== (thale cress) hypothetical protein (At3g59980), Arabidopsis thaliana ==

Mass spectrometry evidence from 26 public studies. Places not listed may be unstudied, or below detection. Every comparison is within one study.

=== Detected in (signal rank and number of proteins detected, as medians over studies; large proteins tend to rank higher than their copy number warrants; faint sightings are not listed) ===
- seedling; no. 1500 of 4700 (11 studies, middle half 1200 to 1700)
- shoot; no. 1800 of 6000 (3 studies, 1700 to 2500)
- whole plant; no. 1500 of 4300 (3 studies, 1400 to 1800)
- rosette; no. 1700 of 4000 (2 studies, 1200 to 2100)
- leaf; no. 1500 of 3000 (7 studies, 870 to 1800)
- leaf epidermis (Arabidopsis thaliana with Fusarium graminearum); no. 1800 of 3600 (1 study)
- leaf epidermis; no. 2100 of 3700 (1 study)
- root; no. 3500 of 7300 (2 studies, 3400 to 3600)

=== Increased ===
- whole seedlings of Arabidopsis thaliana Col-0 grown 3 days in the dark | 24 h white light vs 0 h (etiolated) | 1.6× (n=3)
- whole seedlings of Arabidopsis thaliana Col-0 grown 3 days in the dark | 72 h white light vs 0 h (etiolated) | 1.9× (n=3)
- whole seedlings of Arabidopsis thaliana Col-0 grown 3 days in the dark | 96 h white light vs 0 h (etiolated) | 1.7× (n=3)
- Arabidopsis thaliana cell suspension cultures | light-grown vs dark-grown | 1.7× (n=4)

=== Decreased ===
- Arabidopsis thaliana Col-0 plants | nitrogen starvation vs control with nitrogen | 1.5× (n=4)
- Arabidopsis thaliana plants | carbon starvation vs control with carbon, in atg5 knockout | 1.5× (n=4)
- Arabidopsis thaliana plants | nitrogen starvation vs control with nitrogen, in atg5 knockout | 1.7× (n=4)
- Arabidopsis thaliana plants | nitrogen starvation vs control with nitrogen, in atg7 knockout | 1.7× (n=4)